Title: LOC106560322 Gelsolin-like in Salmo salar

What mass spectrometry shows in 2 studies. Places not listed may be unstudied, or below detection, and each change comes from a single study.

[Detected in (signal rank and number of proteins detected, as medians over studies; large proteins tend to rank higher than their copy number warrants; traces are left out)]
* skin mucus  #40 of 860 (1 study)
* optic tectum  #4700 of 9400 (1 study)
* pituitary gland  #5900 of 9400 (1 study)